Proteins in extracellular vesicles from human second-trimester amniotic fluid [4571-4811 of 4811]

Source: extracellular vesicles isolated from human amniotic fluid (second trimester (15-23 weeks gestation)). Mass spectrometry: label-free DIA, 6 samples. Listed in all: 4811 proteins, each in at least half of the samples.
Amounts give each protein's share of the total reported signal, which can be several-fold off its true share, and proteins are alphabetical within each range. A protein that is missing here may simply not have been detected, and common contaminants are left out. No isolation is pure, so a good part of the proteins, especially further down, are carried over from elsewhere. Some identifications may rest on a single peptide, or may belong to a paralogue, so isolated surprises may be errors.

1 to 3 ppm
Lysosomal cobalamin transporter ABCD4 (ABCD4); Fatty acid CoA ligase Acsl3 (ACSL3); A-kinase anchor protein 1, mitochondrial (AKAP1); THO complex subunit 4 (ALYREF); Aminomethyltransferase, mitochondrial (AMT); Gamma-butyrobetaine dioxygenase (BBOX1); Biogenesis of lysosome-related organelles complex 1 subunit 4 (BLOC1S4); Bone morphogenetic protein 7 (BMP7); BTB/POZ domain-containing protein 17 (BTBD17); Cdc42 effector protein 1 (CDC42EP1); CDKN2A-interacting protein (CDKN2AIP); Centrosomal protein of 131 kDa (CEP131); Carbohydrate sulfotransferase 2 (CHST2); CUE domain-containing protein 1 (CUEDC1); Dehydrogenase/reductase SDR family member 9 (DHRS9); ATP-dependent RNA helicase DHX29 (DHX29); Putative pre-mRNA-splicing factor ATP-dependent RNA helicase DHX32 (DHX32); Ena/VASP-like protein (EVL); FAS-associated factor 2 (FAF2); Protein FAM171A1 (FAM171A1); Growth/differentiation factor 11 (GDF11); Gastrokine-2 (GKN2).
Hyaluronan synthase 3 (HAS3); HEAT repeat-containing protein 5B (HEATR5B); HLA class II histocompatibility antigen, DM beta chain (HLA-DMB); Integrin alpha-M (ITGAM); Intersectin-2 (ITSN2); Kinesin-like protein KIF1B (KIF1B); Kinesin heavy chain isoform 5A (KIF5A); Kallikrein-5 (KLK5); Hormone-sensitive lipase (LIPE); Lysophospholipid acyltransferase 5 (LPCAT3); Mannose-binding protein C (MBL2); Major facilitator superfamily domain-containing protein 6 (MFSD6); Protein misato homolog 1 (MSTO1); Unconventional myosin-Vc (MYO5C); Neural cell adhesion molecule 1 (NCAM1); Nuclear cap-binding protein subunit 1 (NCBP1); Sialidase-3 (NEU3); Numb-like protein (NUMBL); Nuclear pore complex protein Nup93 (NUP93); UDP-N-acetylglucosamine--peptide N-acetylglucosaminyltransferase 110 kDa subunit (OGT); Oxysterol-binding protein-related protein 2 (OSBPL2); PCI domain-containing protein 2 (PCID2).
Peptidase inhibitor 16 (PI16); Phosphatidylinositol 4,5-bisphosphate 3-kinase catalytic subunit beta isoform (PIK3CB); Phosphatidylinositol 3-kinase regulatory subunit beta (PIK3R2); Cytosolic phospholipase A2 epsilon (PLA2G4E); Plexin-B1 (PLXNB1); Podocalyxin-like protein 2 (PODXL2); Serine/threonine-protein kinase D1 (PRKD1); Rab11 family-interacting protein 5 (RAB11FIP5); Ras-related protein Rab-3B (RAB3B); Ras association domain-containing protein 5 (RASSF5); Rho-related BTB domain-containing protein 3 (RHOBTB3); RILP-like protein 2 (RILPL2); RNA ligase 1 (RLIG1); E3 ubiquitin ligase RNF157 (RNF157); Proto-oncogene tyrosine-protein kinase ROS (ROS1); Protein S100-A12 (S100A12); Serum amyloid A-1 protein (SAA1); SHC-transforming protein 2 (SHC2); Single Ig IL-1-related receptor (SIGIRR); Tricarboxylate transport protein, mitochondrial (SLC25A1); Solute carrier family 28 member 3 (SLC28A3); Equilibrative nucleoside transporter 3 (SLC29A3).
Solute carrier family 2, facilitated glucose transporter member 7 (SLC2A7); Proton-coupled amino acid transporter 2 (SLC36A2); Choline transporter-like protein 5 (SLC44A5); Solute carrier family 49 member A3 (SLC49A3); Sodium/hydrogen exchanger 1 (SLC9A1); Nonsense-mediated mRNA decay factor SMG8 (SMG8); Sphingosine-1-phosphate transporter SPNS2 (SPNS2); Spectrin beta chain, erythrocytic (SPTB); Sequestosome-1 (SQSTM1); SLIT-ROBO Rho GTPase-activating protein 1 (SRGAP1); Serine/arginine repetitive matrix protein 1 (SRRM1); Homeobox protein TGIF2LX (TGIF2LX); Calcium load-activated calcium channel (TMCO1); Tumor necrosis factor alpha-induced protein 8 (TNFAIP8); EKC/KEOPS complex subunit TPRKB (TPRKB); V-set and immunoglobulin domain-containing protein 10-like (VSIG10L); WD repeat-containing protein 81 (WDR81); Y-box-binding protein 1 (YBX1); Protein YIPF2 (YIPF2); Zinc finger protein ZPR1 (ZPR1).

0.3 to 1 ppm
Aldo-keto reductase family 1 member D1 (AKR1D1); AP-5 complex subunit beta-1 (AP5B1); Amyloid beta precursor like protein 2 (APLP2); Beta-arrestin-2 (ARRB2); Arylsulfatase L (ARSL); Sodium/potassium-transporting ATPase subunit beta-2 (ATP1B2); ATPase inhibitor, mitochondrial (ATP5IF1); Bcl-2-like protein 12 (BCL2L12); Biogenesis of lysosome-related organelles complex 1 subunit 3 (BLOC1S3); Lys-63-specific deubiquitinase BRCC36 (BRCC3); Protein BRICK1 (BRK1); UPF0669 protein C6orf120 (C6orf120); CaM kinase-like vesicle-associated protein (CAMKV); Cyclin-dependent kinase 18 (CDK18); Cytoskeleton-associated protein 4 (CKAP4); H(+)/Cl(-) exchange transporter 4 (CLCN4); Clusterin-like protein 1 (CLUL1); Conserved oligomeric Golgi complex subunit 8 (COG8); Cytochrome b-245 light chain (CYBA); Discoidin, CUB and LCCL domain-containing protein 1 (DCBLD1); DENN domain-containing protein 5B (DENND5B).
Dickkopf-related protein 3 (DKK3); Dynein axonemal heavy chain 9 (DNAH9); Dynamin-binding protein (DNMBP); Dedicator of cytokinesis protein 7 (DOCK7); 2-(3-amino-3-carboxypropyl)histidine synthase subunit 1 (DPH1); Emerin (EMD); Ectonucleoside triphosphate diphosphohydrolase 7 (ENTPD7); Endoplasmic reticulum aminopeptidase 2 (ERAP2); Extended synaptotagmin-2 (ESYT2); EvC complex member EVC (EVC); Membrane protein FAM174A (FAM174A); Protein FAM83G (FAM83G); F-box/WD repeat-containing protein 9 (FBXW9); Folliculin (FLCN); Forkhead box protein K1 (FOXK1); RNA-binding protein FXR1 (FXR1); FXYD domain-containing ion transport regulator 3 (FXYD3); Glycerophosphodiester phosphodiesterase 1 (GDE1); Golgi integral membrane protein 4 (GOLIM4); Vesicle transport protein GOT1B (GOLT1B); Integral membrane protein GPR180 (GPR180).
Glutathione S-transferase Mu 4 (GSTM4); L-fucose dehydrogenase (HSD17B14); Hematopoietic SH2 domain-containing protein (HSH2D); Interferon gamma receptor 1 (IFNGR1); Immunoglobulin lambda variable 4-60 (IGLV4-60); 2-hydroxyacyl-CoA lyase 2 (ILVBL); Importin-13 (IPO13); Jupiter microtubule associated homolog 2 (JPT2); ER lumen protein-retaining receptor 2 (KDELR2); Sickle tail protein homolog (KIAA1217); Kelch-like protein 18 (KLHL18); Importin subunit alpha-1 (KPNA2); Apolipoprotein(a) (LPA); Transforming growth factor beta activator LRRC32 (LRRC32); Leucine-rich repeat flightless-interacting protein 1 (LRRFIP1); Microtubule-associated protein 4 (MAP4); DNA replication licensing factor MCM3 (MCM3); Probable methyltransferase-like protein 24 (METTL24); Mitofusin-1 (MFN1); Mannose-P-dolichol utilization defect 1 protein (MPDU1); Myosin phosphatase Rho-interacting protein (MPRIP).
Small ribosomal subunit protein mS27 (MRPS27); Methylsterol monooxygenase 1 (MSMO1); Mitochondrial carrier homolog 2 (MTCH2); Phosphatidylinositol-3,5-bisphosphate 3-phosphatase MTMR14 (MTMR14); Methionine synthase (MTR); Arylamine N-acetyltransferase 1 (NAT1); NEDD4 family-interacting protein 2 (NDFIP2); NADH dehydrogenase [ubiquinone] 1 beta subcomplex subunit 10 (NDUFB10); Nebulette (NEBL); Nuclear factor of activated T-cells, cytoplasmic 2 (NFATC2); Na(+)/H(+) exchange regulatory cofactor NHE-RF4 (NHERF4); Nucleoside diphosphate kinase homolog 5 (NME5); E3 SUMO-protein ligase NSE2 (NSMCE2); Nucleotide triphosphate diphosphatase NUDT15 (NUDT15); Nuclear pore complex protein Nup98-Nup96 (NUP98); Optineurin (OPTN); Palladin (PALLD); PALM2-AKAP2 fusion protein (PALM2AKAP2); Protein mono-ADP-ribosyltransferase PARP14 (PARP14); Phosphatidylinositol 4-phosphate 5-kinase type-1 gamma (PIP5K1C); Pleckstrin-2 (PLEK2).
Pleckstrin homology domain-containing family A member 7 (PLEKHA7); Plexin-A1 (PLXNA1); Mitochondrial-processing peptidase subunit beta (PMPCB); Protein phosphatase 1 regulatory subunit 14B (PPP1R14B); Protein phosphatase 1 regulatory subunit 3B (PPP1R3B); Protein kinase C epsilon type (PRKCE); Exopolyphosphatase PRUNE1 (PRUNE1); Pleiotrophin (PTN); Ras-related protein Rab-31 (RAB31); Double-strand-break repair protein rad21 homolog (RAD21/RAD21L1); Rap guanine nucleotide exchange factor 3 (RAPGEF3); Retinol dehydrogenase 11 (RDH11); Rho-related GTP-binding protein RhoQ (RHOQ); Ribosomal protein uL24-like (RPL26L1); GTP-binding protein RAD (RRAD); Protein transport protein Sec61 subunit beta (SEC61B); Semaphorin-4G (SEMA4G); Septin-6 (SEPTIN6); Leucine-rich repeat protein SHOC-2 (SHOC2); Probable glucose sensor protein SLC5A4 (SLC5A4); Small nuclear ribonucleoprotein F (SNRPF).
Nuclear autoantigen Sp-100 (SP100); Sperm-associated antigen 1 (SPAG1); Serine palmitoyltransferase 1 (SPTLC1); Alpha-N-acetylneuraminate alpha-2,8-sialyltransferase ST8SIA3 (ST8SIA3); Stonin-2 (STON2); STE20-related kinase adapter protein alpha (STRADA); Inactive C-alpha-formylglycine-generating enzyme 2 (SUMF2); TATA-binding protein-associated factor 2N (TAF15); Antigen peptide transporter 2 (TAP2); TBC domain-containing protein kinase-like protein (TBCK); V-type proton ATPase 116 kDa subunit a 3 (TCIRG1); Tyrosine-protein kinase Tec (TEC); Teneurin-1 (TENM1); Transmembrane protein 132D (TMEM132D/TMEM132C); Transmembrane protein 176A (TMEM176A); Transportin-2 (TNPO2); Tumor protein p63-regulated gene 1 protein (TPRG1); E3 ubiquitin-protein ligase TRIP12 (TRIP12); Tuberin (TSC2); Tetratricopeptide repeat protein 22 (TTC22); Tetratricopeptide repeat protein 27 (TTC27).
Splicing factor U2AF 35 kDa subunit (U2AF1); Ubiquitin-conjugating enzyme E2 D3 (UBE2D3); Protein unc-93 homolog B1 (UNC93B1); Vascular endothelial growth factor B (VEGFB); WAS/WASL-interacting protein family member 3 (WIPF3); Y-box-binding protein 3 (YBX3).

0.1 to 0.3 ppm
Abnormal spindle-like microcephaly-associated protein (ASPM); Ataxin-3 (ATXN3); UPF0488 protein C8orf33 (C8orf33); Caspase-7 (CASP7); Cholecystokinin receptor type A (CCKAR); Collagen alpha-1(VIII) chain (COL8A1); Cadherin-like and PC-esterase domain-containing protein 1 (CPED1); ATP-dependent RNA helicase DDX24 (DDX24); Interferon-induced protein with tetratricopeptide repeats 2 (IFIT2); DNA replication licensing factor MCM6 (MCM6); eEF1A lysine and N-terminal methyltransferase (METTL13); Ninjurin-1 (NINJ1); U4/U6 small nuclear ribonucleoprotein Prp31 (PRPF31); Partner of Y14 and mago (PYM1); Rab11 family-interacting protein 4 (RAB11FIP4).
Retinol dehydrogenase 13 (RDH13); RING finger protein 39 (RNF39); Protein S100-A1 (S100A1); Splicing factor 3B subunit 4 (SF3B4); Enteropeptidase (TMPRSS15); Tumor necrosis factor alpha-induced protein 8-like protein 2 (TNFAIP8L2); WD repeat and FYVE domain-containing protein 3 (WDFY3).

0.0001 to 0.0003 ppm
Glycylpeptide N-tetradecanoyltransferase 2 (NMT2).